Title: Protein abundance in human MO3.13 oligodendrocyte cells after 8 h of dilute HCl vehicle (rows 1–457 of 914)

MO3.13 is a human hybrid cell line classed as immature oligodendrocytes, the myelin-forming glia of the central nervous system. These cells received only the 0.01 M HCl solution used to dissolve the typical antipsychotics chlorpromazine and haloperidol, and were harvested 8 h later. They serve as the untreated reference for measuring drug-induced proteome changes.

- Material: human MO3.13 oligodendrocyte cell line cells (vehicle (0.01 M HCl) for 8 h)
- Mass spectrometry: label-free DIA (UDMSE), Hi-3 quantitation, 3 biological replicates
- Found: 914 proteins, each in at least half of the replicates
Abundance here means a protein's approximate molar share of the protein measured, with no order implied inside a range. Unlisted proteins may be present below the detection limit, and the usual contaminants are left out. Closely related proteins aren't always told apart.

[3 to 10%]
- HSPA5

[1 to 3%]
- ACTB/ACTG1/POTEKP
- CCAR2
- CORO1C
- EEF2
- FKBP4
- GAPDH
- GSN
- H2AC4/H2AC25/H2AC7/…
- HNRNPH1
- LDHB
- NPM1
- TUBB2B/TUBB2A
- VIM

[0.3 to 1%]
- ACTBL2
- ACTC1/ACTA2/ACTG2/…
- ALDOA
- CANX
- CCT8
- CHTOP
- DCTPP1
- DNAJA2
- EEF1D
- EIF4A1
- ENO1
- FLNA
- H3C15/H3-4/H3-5
- H4C1
- HNRNPA1
- HNRNPA2B1
- HNRNPA3
- HNRNPK
- HSP90AB1
- HSP90AB2P
- HSPA8
- HSPD1
- LDHA/LDHAL6A
- OLA1
- PCBP3
- PFAS
- PFN1
- PHB2
- PKM
- PPIA
- PRDX1
- PRKCSH
- PRPF19
- PSAT1
- RANGAP1
- SRRM2
- STIP1
- SUCLG1
- TMEM41B
- TOP1
- TRIM28
- TUBB
- XRCC6

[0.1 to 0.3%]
- ANXA2P2
- ATP5F1B
- CABP5
- CACYBP
- CALD1
- CAPZB
- CBS
- CCT3
- CCT4
- CCT5
- CCT6A
- CCT7
- CDC37
- CEP350
- CLIC1
- CLTC
- CNTRL
- COLGALT1
- CYRIB/CYRIA
- DDX17
- DDX21
- DDX39A
- DLD
- DPYSL2/CRMP1/DPYSL3
- EEF1A1P5
- EFTUD2
- EIF4A2
- EIF4G1
- EIF4H
- ENO2
- EPRS1
- FAM114A2
- FASN
- FSCN1
- GARS1
- GART
- GDI1
- GLO1
- GPT
- GSR
- H1-3/H1-4/H1-2/…
- H1-5
- H2AC20/H2AC18
- H2AZ1/H2AZ2
- H3-3A
- H3C1
- HHEX
- HMGB1/HMGB1P1
- HNRNPC/HNRNPCL2/HNRNPCL3/…
- HNRNPD
- HNRNPM
- HNRNPU
- HSP90AA1
- HSP90B1
- HSPA2
- HSPA4
- HSPA4L
- HSPB1
- HSPH1
- IGF2BP1
- IGF2BP2
- ILF3
- IPO5
- KHSRP
- KIF13B
- KITLG
- KPNB1
- LAMP1
- LMNA
- LMNB1
- LMNB2
- MAGED2
- MAP2K1/MAP2K2
- MAP4
- MATR3
- MCM4
- MCM7
- MDH2
- MYL6B
- NASP
- NCL
- NEFM
- NES
- NME2/NME2P1
- NONO
- NOP56
- P4HB
- PAK1
- PCBP1/PCBP4
- PDE4C
- PDIA3
- PGK2
- PGM1
- PHB1
- PKLR
- PLOD2
- PLOD3
- PRPF8
- PSMD2
- PUF60
- QPRT
- RAE1
- RAN
- RBM3
- RPA2
- RPL10/RPL10L
- RPL12
- RPL13
- RPL15
- RPL18
- RPL27
- RPL27A
- RPL3
- RPL30
- RPL4
- RPL6
- RPL7
- RPL7A
- RPL8
- RPS11
- RPS19
- RPS2
- RPS21
- RPS7
- RPS8
- RPSA
- RSL1D1
- SAR1A
- SEPTIN9
- SERBP1
- SERPINH1
- SFPQ
- SNRPD2
- SOD1
- SRSF1
- SRSF3
- STMN1
- TALDO1
- TCP1
- TKT
- TMEM263
- TNPO1
- TPI1
- TRAP1
- TUBB4B/TUBB4A/TUBB8/…
- TUFM
- ULK3
- UQCRC2
- VCP
- VDAC1
- YBX1
- ZNF764
- ZYX

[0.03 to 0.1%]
- AARS1
- AASDHPPT
- ACLY
- ACTR2
- ACTR3
- ADRM1
- AHCY
- AK2
- AKR1B1
- ALDOC
- ALYREF
- ANXA1
- ANXA5
- ANXA6
- ATIC
- ATP2A2
- ATP5F1A
- ATP5PB
- ATP5PO
- ATXN2L
- BORCS6
- BTF3
- C17orf78
- CALR
- CALU
- CAP1
- CAPZA1
- CBX3
- CCT2
- CDC42
- CDK6
- CDKN2A/CDKN2B
- CENPE
- CFL1
- CHD3/CHD4/CHD5
- CKAP4
- CNN3
- COPA
- COPB1
- COPG1
- COX5A
- CPNE1
- CPSF7
- CS
- CTSD
- CXorf49
- CYB5R3
- DBF4
- DBN1
- DDX1
- DDX18
- DDX39B
- DDX3X/DDX3Y
- DDX5/DNALI1/HSF2BP/…
- DDX50
- DES
- DHX9
- DNAJA1
- DPY30
- DRG1
- DYNC1H1
- DYNC1I2
- EEF1A2
- EEF1G
- EIF3B
- EIF3H
- EIF3I
- EIF4A3
- EIF5
- EIF5A2/EIF5A/EIF5AL1
- ELAVL1
- ERP29
- ESD
- EZR
- FAT4
- FH
- FUBP1
- FUS
- G3BP1
- GANAB
- GLS
- GMPS
- GOT2
- GPC1
- GPX7
- GTF2I
- H2BC4/H2BC12/H2BC5/…
- HDLBP
- HINT1
- HMGA2
- HMGB2
- HMGCS1
- HMGN2
- HNRNPDL
- HNRNPL
- HSD17B10
- HSPA1L
- HSPA9
- HSPE1
- HYOU1
- IDH1
- IDH2
- IGF2BP3
- ILF2
- IMMT
- IMPDH2
- JPT1
- KATNAL2
- KHDRBS1
- KPNA2
- LASP1
- LRPPRC
- LRRC59
- MAPRE1
- MCM2
- MCM3
- MCM5
- MDH1
- MIF
- MTHFD1
- MTHFD2
- MYH11
- MYH9
- MYL6/MYL3
- NACA/NACA4P
- NAP1L1
- NAP1L4
- NGFR
- NME1
- NPEPPS
- NUDC
- P3H1
- PA2G4
- PAICS
- PAPSS1
- PARK7
- PCBP2
- PCNA
- PDIA4
- PDIA6
- PDLIM3
- PFDN2
- PGAM1/PGAM4
- PGAM2
- PGD
- PGK1
- PHGDH
- PLEC
- PLIN3
- PNMA5
- POTEI
- POTEJ
- PPIB
- PRDX2
- PRDX5
- PRDX6
- PRKAR1A
- PRKDC
- PSMA4
- PSMA5
- PSMA6
- PSMB6
- PSMC1
- PSMC2
- PSMC4
- PSMC6
- PSMD11
- PSMD14
- PTBP1
- RACK1
- RANBP1
- RARS1
- RBBP4
- RFC4
- RIOX1
- RNPS1
- RPL10A
- RPL11
- RPL13A/RPL13AP3
- RPL14
- RPL18A
- RPL19
- RPL21
- RPL22
- RPL23
- RPL23A
- RPL24
- RPL29
- RPL32
- RPL35
- RPL36AL/RPL36A
- RPL5
- RPLP0/RPLP0P6
- RPLP2
- RPN1
- RPS10
- RPS12
- RPS14
- RPS15
- RPS20
- RPS25
- RPS26/RPS26P11
- RPS27A/UBB/UBC/…
- RPS27L/RPS27
- RPS29
- RPS3
- RPS3A
- RPS4X/RPS4Y2
- RPS6
- RPS9
- RTCB
- RUVBL1
- RUVBL2
- SEPTIN11
- SEPTIN2
- SEPTIN7
- SET/SETSIP
- SF3A3
- SH3BGRL3
- SHMT2
- SLC25A3
- SLC25A6/SLC25A4
- SNRPA1
- SNRPD1
- SRSF6/SRSF4
- SUGT1
- SUMO2/SUMO3/SUMO4
- TBCA
- TCEA1/TCEA2
- TFRC
- TGIF2LY/TGIF2LX
- TMPO
- TPT1
- TRIM45
- TRMT112
- TUBA1B
- TUBA3E
- TUBA4A
- TUBA4B
- TUBB3
- TXNDC5
- UBA1
- VAPB
- VAT1
- VDAC2
- VSX2
- YWHAQ

The ER chaperone BiP (HSPA5) leads the list, followed by translation elongation factor EEF2, cytoplasmic actin and several glycolytic enzymes (LDHB, GAPDH, ENO1, ALDOA, PKM). Heterogeneous nuclear ribonucleoproteins and histones are also prominent, as expected for a dividing cultured line.